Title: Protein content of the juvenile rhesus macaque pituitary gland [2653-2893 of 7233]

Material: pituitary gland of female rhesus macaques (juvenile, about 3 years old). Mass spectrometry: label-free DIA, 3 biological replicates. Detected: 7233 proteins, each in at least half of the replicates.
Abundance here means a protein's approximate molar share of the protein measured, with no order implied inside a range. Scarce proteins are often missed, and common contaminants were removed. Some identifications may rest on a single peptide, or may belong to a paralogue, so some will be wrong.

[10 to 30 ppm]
• A0A1D5Q189
• A0A1D5Q2E0
• A0A1D5Q2L9
• A0A1D5Q6N4
• A0A1D5Q742
• A0A1D5QB22
• A0A1D5QCP1
• A0A1D5QEC7
• A0A1D5QEF1
• A0A1D5QFG2
• A0A1D5QGJ6
• A0A1D5QH74
• A0A1D5QLD7
• A0A1D5QPV3
• A0A1D5QS13
• A0A1D5QSP7
• A0A1D5QUE9
• A0A1D5QXR2
• A0A1D5R2D6
• A0A1D5R6M4
• A0A1D5R7H0
• A0A1D5RD07
• A0A1D5REJ5
• A0A1D5RIU9
• A0A1D5RJM0
• A0A1D5RKP9
• A0A1D5RL09
• A1BG Alpha-1-B glycoprotein
• ABI2 Abl interactor 2
• ACAD11 Acyl-CoA dehydrogenase family member 11
• AGPAT5 1-acyl-sn-glycerol-3-phosphate acyltransferase epsilon
• ALAD Delta-aminolevulinic acid dehydratase
• ALDH16A1 Aldehyde dehydrogenase family 16 member A1
• ALOX15 Arachidonate 15-lipoxygenase
• AMFR E3 ubiquitin-protein ligase AMFR
• AMPH Amphiphysin
• ANKMY2 Ankyrin repeat and MYND domain-containing protein 2
• ANKRD46 Ankyrin repeat domain 46
• ANKRD49 Ankyrin repeat domain-containing protein 49
• AP4S1 AP complex subunit sigma
• APOD Apolipoprotein D
• APOOL MICOS complex subunit
• ARPIN Arpin
• ATAD3A ATPase family AAA domain-containing protein 3B
• B3GAT3 Galactosylgalactosylxylosylprotein 3-beta-glucuronosyltransferase
• BDH1 D-beta-hydroxybutyrate dehydrogenase, mitochondrial
• BPNT2 Golgi-resident adenosine 3',5'-bisphosphate 3'-phosphatase
• BZW2 eIF5-mimic protein 1
• CASK Peripheral plasma membrane protein CASK
• CBX3 Chromobox 3
• CD36 Platelet glycoprotein 4
• CFAP20 Cilia and flagella associated protein 20
• CHD4 Chromodomain-helicase-DNA-binding protein 4
• CLPB Mitochondrial disaggregase
• CLPTM1L Lipid scramblase CLPTM1L
• CLSTN1 Beta-catenin-interacting protein 1
• CNP 2',3'-cyclic-nucleotide 3'-phosphodiesterase
• CNPY4 Canopy FGF signaling regulator 4
• COASY Bifunctional coenzyme A synthase
• COL15A1 Collagen alpha-1(XV) chain
• COL2A1 Collagen type II alpha 1 chain
• COMMD1 COMM domain-containing protein 1
• CORO2B Coronin
• CSNK1A1 Casein kinase I isoform alpha
• CTSA Carboxypeptidase
• DCAKD Dephospho-CoA kinase domain-containing protein
• DHRS7 Dehydrogenase/reductase 7
• DMXL2 Dmx like 2
• DPP3 Dipeptidyl peptidase 3
• DTNA Dystrobrevin
• EFHD2 EF-hand domain family member D2
• EFL1 Elongation factor like GTPase 1
• EGK_01630 Transport and Golgi organization protein 1 homolog
• EGK_02840 Ig-like domain-containing protein
• EGK_04130 Thioredoxin reductase 1, cytoplasmic
• EGK_05281 tRNA (32-2'-O)-methyltransferase regulator THADA
• EGK_06629 Nuclear pore complex protein Nup98-Nup96
• EGK_06896 Interleukin-18
• EGK_07364 Stomatin
• EGK_07630 Activating signal cointegrator 1 complex subunit 3
• EGK_08736 Alpha-N-acetylglucosaminidase
• EGK_09273 von Willebrand factor A domain-containing protein 8
• EGK_13136 Transcription factor 25
• EGK_14008 Mitochondrial-processing peptidase subunit beta
• EGK_16655 DNA repair protein XRCC4
• EGK_17365 Carbohydrate sulfotransferase
• EGK_19345 Protein scribble homolog
• EGK_19734 Small ribosomal subunit protein bS16m
• EGK_19998 Protein DPCD
• EGK_20464 RNA-binding protein 3
• EIF2AK2 Interferon-induced, double-stranded RNA-activated protein kinase
• EIF5B Eukaryotic translation initiation factor 5B
• EMC7 Endoplasmic reticulum membrane protein complex subunit 7
• ENPP2 Autotaxin
• ENPP4 Bis(5'-adenosyl)-triphosphatase ENPP4
• ERAP1 Aminopeptidase
• ETHE1 Persulfide dioxygenase ETHE1, mitochondrial
• F6SI36
• F6V585
• F6VZB6 Laminin G domain-containing protein
• F6W1N3
• F6YRM1
• F7BID8
• F7BZC6
• F7GS25
• F7HET5
• F7HK90
• F7HQD3
• FAM82A2 Regulator of microtubule dynamics protein 3
• FBXO7 F-box only protein 7
• FECH Ferrochelatase
• FHL2 Four and a half LIM domains 2
• FITM2 Fat storage-inducing transmembrane protein 2
• FN1 Fibronectin
• FSTL1 Follistatin-related protein 1
• FXR1 RNA-binding protein FXR1
• GCLM Glutamate--cysteine ligase regulatory subunit
• GEN1 Flap endonuclease GEN homolog 1
• GGA2 Golgi associated, gamma adaptin ear containing, ARF binding protein 2
• GM2A Ganglioside GM2 activator
• GNAZ Guanine nucleotide-binding protein G(z) subunit alpha
• GNL2 Nucleolar GTP-binding protein 2
• GPAA1 Glycosylphosphatidylinositol anchor attachment 1
• GSK3B Glycogen synthase kinase-3 beta
• GSTZ1 Maleylacetoacetate isomerase
• H1-10 H1.10 linker histone
• H9ENN3
• H9FPF5
• HDDC2 HD domain containing 2
• HPCAL1 Hippocalcin-like protein 1
• IFIT1 Interferon induced protein with tetratricopeptide repeats 1
• IRF2BP2 Interferon regulatory factor 2 binding protein 2
• ITGA3 Integrin subunit alpha 3
• KIAA2013 KIAA2013
• KLC2 Kinesin light chain
• KNG1 Kininogen 1
• LAMTOR4 Ragulator complex protein LAMTOR4
• LARGE1 Glycosyltransferase-like protein LARGE1
• LCLAT1 Lysocardiolipin acyltransferase 1
• LHPP Phospholysine phosphohistidine inorganic pyrophosphate phosphatase
• LOC717595 Metaxin-1
• LSM14A LSM14A mRNA processing body assembly factor
• LSS Terpene cyclase/mutase family member
• MACF1 Microtubule-actin cross-linking factor 1 isoform a
• Mamu-A1 MHC class I antigen
• Mamu-B MHC class I antigen
• MAN1A1 alpha-1,2-Mannosidase
• MAPK8IP1 Mitogen-activated protein kinase 8 interacting protein 1
• MAX Protein max
• MCAM Cell surface glycoprotein MUC18
• MFF Mitochondrial fission factor
• MGAT2 Alpha-1,6-mannosyl-glycoprotein 2-beta-N-acetylglucosaminyltransferase
• MPO Myeloperoxidase
• MRPS27 Small ribosomal subunit protein mS27
• MTX3 Metaxin
• NAA35 N-alpha-acetyltransferase 35, NatC auxiliary subunit
• NCEH1 Neutral cholesterol ester hydrolase 1
• NCK1 Cytoplasmic protein
• ND6 NADH-ubiquinone oxidoreductase chain 6
• NDUFAF2 Mimitin, mitochondrial
• NEGR1 Neuronal growth regulator 1
• NFIA Nuclear factor 1
• NHLRC2 NHL repeat-containing protein 2
• NPDC1 Neural proliferation, differentiation and control 1
• NSUN2 tRNA (cytosine(34)-C(5))-methyltransferase
• NUBP2 NUBP iron-sulfur cluster assembly factor 2, cytosolic
• NUDT9 ADP-ribose pyrophosphatase, mitochondrial
• NUP37 Nucleoporin Nup37
• NUP43 Nucleoporin 43
• OAS1 2'-5' oligoadenylate synthase
• OGT UDP-N-acetylglucosamine--peptide N-acetylglucosaminyltransferase 110 kDa subunit
• PCNA DNA sliding clamp PCNA
• PDXP Chronophin
• PFDN4 Prefoldin subunit 4
• PGM2L1 Glucose 1,6-bisphosphate synthase
• PIP4K2C Phosphatidylinositol 5-phosphate 4-kinase type-2 gamma
• PPP1CC Serine/threonine-protein phosphatase
• PPP1R2 Protein phosphatase 1 regulatory inhibitor subunit 2
• RAB22A RAB22A, member RAS onco family
• RAP1GAP RAP1 GTPase activating protein
• RBM17 Splicing factor 45
• RCC1 Regulator of chromosome condensation
• RCOR3 REST corepressor 3
• RHOB Rho-related GTP-binding protein RhoB
• RNF126 E3 ubiquitin-protein ligase RNF126
• S100A10 Protein S100-A10
• SAT2 Spermidine/spermine N1-acetyltransferase family member 2
• SCAMP3 Secretory carrier-associated membrane protein
• SCYL1 N-terminal kinase-like protein
• SDR39U1 Short chain dehydrogenase/reductase family 39U member 1
• SEPTIN10 Septin 10
• SERPIND1 Heparin cofactor 2
• SKIC3 Superkiller complex protein 3
• SLC17A5 Sialin
• SLC8A2 Solute carrier family 8 member A2
• SMARCA1 SWI/SNF related, matrix associated, actin dependent regulator of chromatin, subfamily a, member 1
• SMARCC2 SWI/SNF related, matrix associated, actin dependent regulator of chromatin subfamily c member 2
• SNRNP40 U5 small nuclear ribonucleoprotein 40 kDa protein
• SNX27 Sorting nexin-27
• SNX4 Sorting nexin-4
• SOD3 Superoxide dismutase [Cu-Zn]
• SPATA20 Spermatogenesis-associated protein 20
• SPINT2 Kunitz-type protease inhibitor 2
• SPTB Spectrin beta chain
• SPTLC1 Serine palmitoyltransferase 1
• SQSTM1 Sequestosome-1
• STAMBP STAM-binding protein
• STK24 Serine/threonine-protein kinase 24
• STX3 Syntaxin-3
• SVIL Supervillin
• TAMM41 Phosphatidate cytidylyltransferase, mitochondrial
• TBC1D17 TBC1 domain family member 17
• TBC1D24 N-acetylglucosamine-6-phosphate deacetylase
• TCERG1 Transcription elongation regulator 1
• TM7SF2 Delta(14)-sterol reductase TM7SF2
• TMED1 Transmembrane p24 trafficking protein 1
• TMEM55B Phosphatidylinositol-4,5-bisphosphate 4-phosphatase
• TMUB1 Transmembrane and ubiquitin-like domain-containing protein 1
• TNNI3K TNNI3 interacting kinase
• TNPO2 Transportin 2
• TNS1 Tensin 1
• TOMM5 Mitochondrial import receptor subunit TOM5 homolog isoform 1
• TST Sulfurtransferase
• TWF2 Twinfilin actin binding protein 2
• UBAP2L Ubiquitin associated protein 2 like
• UBE2E1 E2 ubiquitin-conjugating enzyme
• VPS24 Charged multivesicular body protein 3 isoform 1
• VPS26B VPS26, retromer complex component B
• VPS51 Vacuolar protein sorting-associated protein 51 homolog
• VTI1B Vesicle transport through interaction with t-SNAREs 1B
• VWA1 von Willebrand factor A domain-containing protein 1
• WDR18 WD repeat-containing protein 18
• WDR7 WD repeat-containing protein 7
• WDR83OS Alpha-mannosidase
• XPNPEP1 Xaa-Pro aminopeptidase 1
• YBX3 Y-box binding protein 3
• YIPF6 Protein YIPF
• YLPM1 YLP motif-containing protein 1
• YY1 YY1 transcription factor
• ZFR Zinc finger RNA-binding protein
• ZNF219 Zinc finger protein 219